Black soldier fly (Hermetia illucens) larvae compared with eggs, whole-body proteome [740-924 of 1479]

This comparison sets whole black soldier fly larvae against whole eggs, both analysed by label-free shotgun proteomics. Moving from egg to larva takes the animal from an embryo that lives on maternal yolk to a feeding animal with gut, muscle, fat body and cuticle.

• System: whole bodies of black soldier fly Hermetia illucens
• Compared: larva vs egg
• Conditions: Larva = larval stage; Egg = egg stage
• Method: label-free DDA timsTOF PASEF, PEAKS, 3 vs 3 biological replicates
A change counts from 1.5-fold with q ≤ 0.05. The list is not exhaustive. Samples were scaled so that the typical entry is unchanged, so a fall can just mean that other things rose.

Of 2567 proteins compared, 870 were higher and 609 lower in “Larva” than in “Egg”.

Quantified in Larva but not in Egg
{"Id": "XP_037919800.1", "Protein name": "endocuticle structural glycoprotein SgAbd-1-like", "Replicates detected": "3/3"}
{"Id": "XP_037923888.1", "Protein name": "uncharacterized protein LOC119659707", "Replicates detected": "3/3"}
{"Id": "XP_037910556.1", "Protein name": "omega-amidase NIT2-like", "Replicates detected": "3/3"}
{"Id": "XP_037907709.1", "Protein name": "laminin subunit alpha", "Replicates detected": "3/3"}
{"Id": "XP_037911371.1", "Protein name": "probable multidrug resistance-associated protein lethal(2)03659", "Replicates detected": "3/3"}
{"Id": "XP_037925442.1", "Protein name": "phosphate carrier protein mitochondrial", "Replicates detected": "3/3"}
{"Id": "XP_037907252.1", "Protein name": "retinoid-inducible serine carboxypeptidase-like isoform X2", "Replicates detected": "3/3"}
{"Id": "XP_037912696.1", "Protein name": "glycogen debranching enzyme isoform X2", "Replicates detected": "3/3"}
{"Id": "XP_037912797.1", "Protein name": "medium-chain acyl-CoA ligase ACSF2 mitochondrial", "Replicates detected": "3/3"}
{"Id": "XP_037923645.1", "Protein name": "farnesol dehydrogenase-like", "Replicates detected": "3/3"}
{"Id": "XP_037912993.1", "Protein name": "larval cuticle protein A3A-like", "Replicates detected": "3/3"}
{"Id": "XP_037924953.1", "Protein name": "endocuticle structural glycoprotein SgAbd-5-like", "Replicates detected": "3/3"}
{"Id": "XP_037913395.1", "Protein name": "uncharacterized protein LOC119653024", "Replicates detected": "3/3"}
{"Id": "XP_037925471.1", "Protein name": "eukaryotic translation initiation factor 4 gamma 3 isoform X2", "Replicates detected": "3/3"}
{"Id": "XP_037910651.1", "Protein name": "uncharacterized protein LOC119651244", "Replicates detected": "3/3"}
{"Id": "XP_037903263.1", "Protein name": "probable cytochrome P450 6a14", "Replicates detected": "3/3"}
{"Id": "XP_037918741.1", "Protein name": "troponin T skeletal muscle isoform X1", "Replicates detected": "3/3"}
{"Id": "XP_037916774.1", "Protein name": "calbindin-32 isoform X2", "Replicates detected": "3/3"}
{"Id": "XP_037916092.1", "Protein name": "uncharacterized protein LOC119654669", "Replicates detected": "3/3"}
{"Id": "XP_037910853.1", "Protein name": "probable cytochrome P450 9f2 isoform X1", "Replicates detected": "3/3"}
{"Id": "XP_037916670.1", "Protein name": "slit homolog 1 protein", "Replicates detected": "3/3"}
{"Id": "XP_037915174.1", "Protein name": "lysozyme-like", "Replicates detected": "3/3"}
{"Id": "XP_037907781.1", "Protein name": "spectrin alpha chain isoform X3", "Replicates detected": "3/3"}
{"Id": "XP_037910804.1", "Protein name": "homogentisate 1 2-dioxygenase isoform X1", "Replicates detected": "3/3"}
{"Id": "XP_037917359.1", "Protein name": "alpha-amylase 1-like isoform X1", "Replicates detected": "3/3"}
{"Id": "XP_037917382.1", "Protein name": "protein 5NUC-like", "Replicates detected": "3/3"}
{"Id": "XP_037920307.1", "Protein name": "pupal cuticle protein-like", "Replicates detected": "3/3"}
{"Id": "XP_037902642.1", "Protein name": "probable chitinase 10", "Replicates detected": "3/3"}
{"Id": "XP_037917079.1", "Protein name": "glucose dehydrogenase", "Replicates detected": "3/3"}
{"Id": "XP_037904974.1", "Protein name": "chondroitin proteoglycan-2-like isoform X2", "Replicates detected": "3/3"}
{"Id": "XP_037917751.1", "Protein name": "surface protein-like", "Replicates detected": "3/3"}
{"Id": "XP_037905239.1", "Protein name": "uncharacterized protein LOC119647924 isoform X2", "Replicates detected": "3/3"}
{"Id": "XP_037921293.1", "Protein name": "endocuticle structural glycoprotein SgAbd-1-like", "Replicates detected": "3/3"}
{"Id": "XP_037912400.1", "Protein name": "endochitinase", "Replicates detected": "3/3"}
{"Id": "XP_037908389.1", "Protein name": "aldo-keto reductase family 1 member B1-like", "Replicates detected": "3/3"}
{"Id": "XP_037926525.1", "Protein name": "muscle-specific protein 20-like", "Replicates detected": "3/3"}
{"Id": "XP_037908596.1", "Protein name": "endocuticle structural protein SgAbd-6-like", "Replicates detected": "3/3"}
{"Id": "XP_037923272.1", "Protein name": "peptidoglycan-recognition protein LB-like", "Replicates detected": "3/3"}
{"Id": "XP_037916529.1", "Protein name": "DNA ligase 1 isoform X2", "Replicates detected": "3/3"}
{"Id": "XP_037917978.1", "Protein name": "delta-like protein 4 isoform X2", "Replicates detected": "3/3"}
{"Id": "XP_037921515.1", "Protein name": "protein THEM6", "Replicates detected": "3/3"}
{"Id": "XP_037906028.1", "Protein name": "4-hydroxyphenylpyruvate dioxygenase", "Replicates detected": "3/3"}
{"Id": "XP_037917679.1", "Protein name": "cytochrome P450 9e2-like", "Replicates detected": "3/3"}
{"Id": "XP_037921763.1", "Protein name": "uncharacterized protein LOC119658435", "Replicates detected": "3/3"}
{"Id": "XP_037918894.1", "Protein name": "integrin alpha-PS2 isoform X2", "Replicates detected": "3/3"}
{"Id": "XP_037911460.1", "Protein name": "probable cytochrome P450 12a5 mitochondrial isoform X1", "Replicates detected": "3/3"}
{"Id": "XP_037927091.1", "Protein name": "serine protease inhibitor 28Dc-like", "Replicates detected": "3/3"}
{"Id": "XP_037904299.1", "Protein name": "inositol monophosphatase 2-like", "Replicates detected": "3/3"}
{"Id": "XP_037923950.1", "Protein name": "multidrug resistance-associated protein 4-like", "Replicates detected": "3/3"}
{"Id": "XP_037910602.1", "Protein name": "NADP-dependent malic enzyme", "Replicates detected": "3/3"}
{"Id": "XP_037912289.1", "Protein name": "V-type proton ATPase 116 kDa subunit a1 isoform X4", "Replicates detected": "3/3"}
{"Id": "XP_037922239.1", "Protein name": "endocuticle structural glycoprotein SgAbd-8-like", "Replicates detected": "3/3"}
{"Id": "XP_037905294.1", "Protein name": "uncharacterized oxidoreductase YjmC", "Replicates detected": "3/3"}
{"Id": "XP_037920761.1", "Protein name": "very-long-chain 3-oxoacyl-CoA reductase", "Replicates detected": "3/3"}
{"Id": "XP_037923251.1", "Protein name": "lysosome membrane protein 2", "Replicates detected": "3/3"}
{"Id": "XP_037913005.1", "Protein name": "cytochrome P450 6a8-like", "Replicates detected": "3/3"}
{"Id": "XP_037907866.1", "Protein name": "cylicin-1", "Replicates detected": "3/3"}
{"Id": "XP_037926145.1", "Protein name": "ankyrin-3 isoform X3", "Replicates detected": "3/3"}
{"Id": "XP_037915944.1", "Protein name": "seminal metalloprotease 1-like", "Replicates detected": "3/3"}
{"Id": "XP_037918187.1", "Protein name": "argininosuccinate synthase", "Replicates detected": "3/3"}
{"Id": "XP_037917415.1", "Protein name": "juvenile hormone epoxide hydrolase 1-like isoform X1", "Replicates detected": "3/3"}
{"Id": "XP_037911834.1", "Protein name": "uncharacterized protein LOC119651990 isoform X1", "Replicates detected": "3/3"}
{"Id": "XP_037914197.1", "Protein name": "maltase A3-like isoform X3", "Replicates detected": "3/3"}
{"Id": "XP_037917674.1", "Protein name": "trypsin delta-like", "Replicates detected": "3/3"}
{"Id": "XP_037921197.1", "Protein name": "vitellogenin-2-like", "Replicates detected": "3/3"}
{"Id": "XP_037908644.1", "Protein name": "endocuticle structural glycoprotein ABD-5", "Replicates detected": "3/3"}
{"Id": "XP_037910418.1", "Protein name": "protein G12-like", "Replicates detected": "3/3"}
{"Id": "XP_037917341.1", "Protein name": "inositol oxygenase", "Replicates detected": "3/3"}
{"Id": "XP_037903318.1", "Protein name": "pyrroline-5-carboxylate reductase 2 isoform X1", "Replicates detected": "3/3"}
{"Id": "XP_037917299.1", "Protein name": "glutamate--cysteine ligase regulatory subunit", "Replicates detected": "3/3"}
{"Id": "XP_037910093.1", "Protein name": "protein D3-like isoform X1", "Replicates detected": "3/3"}
{"Id": "XP_037923872.1", "Protein name": "myogenesis-regulating glycosidase-like", "Replicates detected": "3/3"}
{"Id": "XP_037914558.1", "Protein name": "transport and Golgi organization protein 2", "Replicates detected": "3/3"}
{"Id": "XP_037920673.1", "Protein name": "myrosinase 1-like", "Replicates detected": "3/3"}
{"Id": "XP_037922753.1", "Protein name": "thymus-specific serine protease-like", "Replicates detected": "3/3"}
{"Id": "XP_037913625.1", "Protein name": "V-type proton ATPase 116 kDa subunit a1-like", "Replicates detected": "3/3"}
{"Id": "XP_037906505.1", "Protein name": "ctenidin-3-like", "Replicates detected": "3/3"}
{"Id": "XP_037909232.1", "Protein name": "antigen 5 like allergen Cul n 1-like", "Replicates detected": "3/3"}
{"Id": "XP_037920366.1", "Protein name": "putative aldehyde dehydrogenase family 7 member A1 homolog", "Replicates detected": "3/3"}
{"Id": "XP_037912788.1", "Protein name": "glucosamine-6-phosphate isomerase isoform X2", "Replicates detected": "3/3"}
{"Id": "XP_037908824.1", "Protein name": "uncharacterized protein LOC119650272", "Replicates detected": "3/3"}
{"Id": "XP_037913925.1", "Protein name": "uncharacterized protein LOC119653420", "Replicates detected": "3/3"}
{"Id": "XP_037910399.1", "Protein name": "zinc carboxypeptidase-like", "Replicates detected": "3/3"}
{"Id": "XP_037905494.1", "Protein name": "glutactin-like", "Replicates detected": "3/3"}
{"Id": "XP_037918300.1", "Protein name": "cytochrome P450 4d2-like", "Replicates detected": "3/3"}
{"Id": "XP_037914833.1", "Protein name": "transmembrane GTPase Marf isoform X4", "Replicates detected": "3/3"}
{"Id": "XP_037908110.1", "Protein name": "multiple inositol polyphosphate phosphatase 1-like", "Replicates detected": "3/3"}
{"Id": "XP_037920156.1", "Protein name": "peptide transporter family 1-like", "Replicates detected": "3/3"}
{"Id": "XP_037913261.1", "Protein name": "L-threonine ammonia-lyase isoform X2", "Replicates detected": "3/3"}
{"Id": "XP_037910300.1", "Protein name": "uncharacterized protein LOC119651047", "Replicates detected": "3/3"}
{"Id": "XP_037903708.1", "Protein name": "uncharacterized protein LOC119647035", "Replicates detected": "3/3"}
{"Id": "XP_037913476.1", "Protein name": "uncharacterized protein LOC119653069", "Replicates detected": "3/3"}

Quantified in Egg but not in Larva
{"Gene or accession": "XP_037916901.1", "Description": "uncharacterized protein LOC119655201", "Replicates detected": "3/3"}
{"Gene or accession": "XP_037911729.1", "Description": "39S ribosomal protein L11 mitochondrial", "Replicates detected": "3/3"}
{"Gene or accession": "XP_037914440.1", "Description": "DNA polymerase epsilon subunit 3", "Replicates detected": "3/3"}
{"Gene or accession": "XP_037925168.1", "Description": "ribosome-binding protein 1 isoform X2", "Replicates detected": "3/3"}
{"Gene or accession": "XP_037920217.1", "Description": "U1 small nuclear ribonucleoprotein A", "Replicates detected": "3/3"}
{"Gene or accession": "XP_037918961.1", "Description": "CCR4-NOT transcription complex subunit 11 isoform X1", "Replicates detected": "3/3"}
{"Gene or accession": "XP_037918379.1", "Description": "myotubularin-related protein 4 isoform X1", "Replicates detected": "3/3"}
{"Gene or accession": "XP_037909655.1", "Description": "nucleolysin TIAR isoform X2", "Replicates detected": "3/3"}
{"Gene or accession": "XP_037911662.1", "Description": "phosphoinositide 3-kinase regulatory subunit 4", "Replicates detected": "3/3"}
{"Gene or accession": "XP_037912601.1", "Description": "mitotic checkpoint protein BUB3", "Replicates detected": "3/3"}
{"Gene or accession": "XP_037909485.1", "Description": "serine protease easter-like", "Replicates detected": "3/3"}
{"Gene or accession": "XP_037906457.1", "Description": "charged multivesicular body protein 7", "Replicates detected": "3/3"}
{"Gene or accession": "XP_037922375.1", "Description": "C2 domain-containing protein 5 isoform X3", "Replicates detected": "3/3"}
{"Gene or accession": "XP_037911061.1", "Description": "ankyrin repeat domain-containing protein 49", "Replicates detected": "3/3"}
{"Gene or accession": "XP_037904588.1", "Description": "programmed cell death protein 5", "Replicates detected": "3/3"}
{"Gene or accession": "XP_037902783.1", "Description": "anillin isoform X2", "Replicates detected": "3/3"}
{"Gene or accession": "XP_037915360.1", "Description": "chromatin assembly factor 1 subunit A", "Replicates detected": "3/3"}
{"Gene or accession": "XP_037907625.1", "Description": "ubiquitin-conjugating enzyme E2-22 kDa", "Replicates detected": "3/3"}
{"Gene or accession": "XP_037918689.1", "Description": "protein mahjong", "Replicates detected": "3/3"}
{"Gene or accession": "XP_037904696.1", "Description": "chromodomain-helicase-DNA-binding protein Mi-2 homolog", "Replicates detected": "3/3"}
{"Gene or accession": "XP_037914671.1", "Description": "nuclear cap-binding protein subunit 1", "Replicates detected": "3/3"}
{"Gene or accession": "XP_037913846.1", "Description": "bolA-like protein 3", "Replicates detected": "3/3"}
{"Gene or accession": "XP_037907002.1", "Description": "signal recognition particle 9 kDa protein", "Replicates detected": "3/3"}
{"Gene or accession": "XP_037907865.1", "Description": "DNA polymerase delta catalytic subunit", "Replicates detected": "3/3"}
{"Gene or accession": "XP_037915213.1", "Description": "glucose dehydrogenase", "Replicates detected": "3/3"}
{"Gene or accession": "XP_037913096.1", "Description": "discs overgrown protein kinase", "Replicates detected": "3/3"}
{"Gene or accession": "XP_037902733.1", "Description": "homocysteine S-methyltransferase 1-like", "Replicates detected": "3/3"}
{"Gene or accession": "XP_037915369.1", "Description": "cytochrome c oxidase assembly protein COX15 homolog", "Replicates detected": "3/3"}
{"Gene or accession": "XP_037924717.1", "Description": "histone acetyltransferase type B catalytic subunit", "Replicates detected": "3/3"}
{"Gene or accession": "XP_037917461.1", "Description": "GPI mannosyltransferase 4", "Replicates detected": "3/3"}
{"Gene or accession": "XP_037904721.1", "Description": "restin homolog isoform X2", "Replicates detected": "3/3"}
{"Gene or accession": "XP_037919665.1", "Description": "uncharacterized protein LOC119656997 isoform X3", "Replicates detected": "3/3"}
{"Gene or accession": "XP_037907480.1", "Description": "mitochondrial import receptor subunit TOM22 homolog isoform X1", "Replicates detected": "3/3"}
{"Gene or accession": "XP_037912787.1", "Description": "probable maleylacetoacetate isomerase 2", "Replicates detected": "3/3"}
{"Gene or accession": "XP_037903841.1", "Description": "uncharacterized protein LOC119647126", "Replicates detected": "3/3"}
{"Gene or accession": "XP_037908516.1", "Description": "kelch-like protein 1", "Replicates detected": "3/3"}
{"Gene or accession": "XP_037903894.1", "Description": "WD repeat and HMG-box DNA-binding protein 1", "Replicates detected": "3/3"}
{"Gene or accession": "XP_037904526.1", "Description": "calcineurin subunit B type 2 isoform X1", "Replicates detected": "3/3"}
{"Gene or accession": "XP_037927138.1", "Description": "uncharacterized protein LOC119661744", "Replicates detected": "3/3"}
{"Gene or accession": "XP_037915719.1", "Description": "GPN-loop GTPase 1", "Replicates detected": "3/3"}
{"Gene or accession": "XP_037905966.1", "Description": "uncharacterized protein LOC119648342", "Replicates detected": "3/3"}
{"Gene or accession": "XP_037903376.1", "Description": "ribonucleoside-diphosphate reductase large subunit-like", "Replicates detected": "3/3"}
{"Gene or accession": "XP_037902989.1", "Description": "uncharacterized protein LOC119646570", "Replicates detected": "3/3"}
{"Gene or accession": "XP_037904478.1", "Description": "RNA-binding protein squid-like", "Replicates detected": "3/3"}
{"Gene or accession": "XP_037902494.1", "Description": "pre-mRNA-processing factor 19", "Replicates detected": "3/3"}
{"Gene or accession": "XP_037920326.1", "Description": "ubiquitin-conjugating enzyme E2 S", "Replicates detected": "3/3"}
{"Gene or accession": "XP_037923998.1", "Description": "replication factor C subunit 4", "Replicates detected": "3/3"}
{"Gene or accession": "XP_037904881.1", "Description": "transcription elongation regulator 1", "Replicates detected": "3/3"}
{"Gene or accession": "XP_037926844.1", "Description": "nuclear receptor-binding protein homolog isoform X1", "Replicates detected": "3/3"}
{"Gene or accession": "XP_037916820.1", "Description": "dnaJ homolog subfamily C member 13", "Replicates detected": "3/3"}
{"Gene or accession": "XP_037917512.1", "Description": "serine/threonine-protein phosphatase Pgam5 mitochondrial isoform X1", "Replicates detected": "3/3"}
{"Gene or accession": "XP_037909174.1", "Description": "serine/threonine-protein kinase polo isoform X1", "Replicates detected": "3/3"}
{"Gene or accession": "XP_037916801.1", "Description": "protein will die slowly", "Replicates detected": "3/3"}
{"Gene or accession": "XP_037921683.1", "Description": "diphosphomevalonate decarboxylase", "Replicates detected": "3/3"}
{"Gene or accession": "XP_037917788.1", "Description": "serine/threonine-protein kinase MARK2 isoform X20", "Replicates detected": "3/3"}
{"Gene or accession": "XP_037922425.1", "Description": "spermine oxidase isoform X2", "Replicates detected": "3/3"}
{"Gene or accession": "XP_037903744.1", "Description": "N6-adenosine-methyltransferase MT-A70-like protein", "Replicates detected": "3/3"}
{"Gene or accession": "XP_037927101.1", "Description": "EGF domain-specific O-linked N-acetylglucosamine transferase", "Replicates detected": "3/3"}
{"Gene or accession": "XP_037920880.1", "Description": "DNA-directed RNA polymerases I II and III subunit RPABC1", "Replicates detected": "3/3"}
{"Gene or accession": "XP_037915591.1", "Description": "protein canopy 4", "Replicates detected": "3/3"}
{"Gene or accession": "XP_037923305.1", "Description": "m7GpppX diphosphatase", "Replicates detected": "3/3"}
{"Gene or accession": "XP_037908947.1", "Description": "mitochondrial inner membrane protein OXA1L", "Replicates detected": "3/3"}
{"Gene or accession": "XP_037921997.1", "Description": "protein zwilch isoform X2", "Replicates detected": "3/3"}
{"Gene or accession": "XP_037910794.1", "Description": "replication protein A 32 kDa subunit isoform X1", "Replicates detected": "3/3"}
{"Gene or accession": "XP_037913297.1", "Description": "uncharacterized protein LOC119652941", "Replicates detected": "3/3"}
{"Gene or accession": "XP_037920017.1", "Description": "structural maintenance of chromosomes protein 3", "Replicates detected": "3/3"}
{"Gene or accession": "XP_037923331.1", "Description": "protein CTLA-2-alpha-like", "Replicates detected": "3/3"}
{"Gene or accession": "XP_037907181.1", "Description": "general transcription factor IIH subunit 1", "Replicates detected": "3/3"}
{"Gene or accession": "XP_037910759.1", "Description": "presenilin homolog isoform X2", "Replicates detected": "3/3"}
{"Gene or accession": "XP_037908133.1", "Description": "alanine--tRNA ligase mitochondrial", "Replicates detected": "3/3"}
{"Gene or accession": "XP_037906341.1", "Description": "nuclear valosin-containing protein-like isoform X1", "Replicates detected": "3/3"}
{"Gene or accession": "XP_037920529.1", "Description": "ankyrin repeat and LEM domain-containing protein 2", "Replicates detected": "3/3"}
{"Gene or accession": "XP_037925479.1", "Description": "uncharacterized protein DDB_G0271670 isoform X2", "Replicates detected": "3/3"}
{"Gene or accession": "XP_037917687.1", "Description": "transport and Golgi organization protein 11", "Replicates detected": "3/3"}
{"Gene or accession": "XP_037902800.1", "Description": "uncharacterized protein LOC119646425", "Replicates detected": "3/3"}
{"Gene or accession": "XP_037926714.1", "Description": "striatin-3", "Replicates detected": "3/3"}
{"Gene or accession": "XP_037926426.1", "Description": "endoplasmic reticulum junction formation protein lunapark-B", "Replicates detected": "3/3"}
{"Gene or accession": "XP_037910359.1", "Description": "myotubularin-related protein 2", "Replicates detected": "3/3"}
{"Gene or accession": "XP_037923898.1", "Description": "venom carboxylesterase-6-like", "Replicates detected": "3/3"}
{"Gene or accession": "XP_037911406.1", "Description": "mitogen-activated protein kinase ERK-A isoform X1", "Replicates detected": "3/3"}
{"Gene or accession": "XP_037910627.1", "Description": "ethanolamine-phosphate cytidylyltransferase isoform X2", "Replicates detected": "3/3"}
{"Gene or accession": "XP_037913277.1", "Description": "G-protein-signaling modulator 2 isoform X2", "Replicates detected": "3/3"}
{"Gene or accession": "XP_037922683.1", "Description": "nucleotide exchange factor Sil1", "Replicates detected": "3/3"}
{"Gene or accession": "XP_037920735.1", "Description": "NEDD8 ultimate buster 1-like", "Replicates detected": "3/3"}
{"Gene or accession": "XP_037925703.1", "Description": "uncharacterized protein DDB_G0283357 isoform X6", "Replicates detected": "3/3"}
{"Gene or accession": "XP_037920936.1", "Description": "gametocyte-specific factor 1 homolog", "Replicates detected": "3/3"}
{"Gene or accession": "XP_037918292.1", "Description": "alpha-actinin sarcomeric isoform X3", "Replicates detected": "3/3"}
{"Gene or accession": "XP_037905391.1", "Description": "dnaJ homolog subfamily C member 2", "Replicates detected": "3/3"}
{"Gene or accession": "XP_037912822.1", "Description": "WD repeat-containing protein 61", "Replicates detected": "3/3"}
{"Gene or accession": "XP_037916128.1", "Description": "sentrin-specific protease 8", "Replicates detected": "3/3"}
{"Gene or accession": "XP_037917906.1", "Description": "serine-rich adhesin for platelets", "Replicates detected": "3/3"}
{"Gene or accession": "XP_037924151.1", "Description": "chitobiosyldiphosphodolichol beta-mannosyltransferase", "Replicates detected": "3/3"}
{"Gene or accession": "XP_037914827.1", "Description": "survival motor neuron protein", "Replicates detected": "3/3"}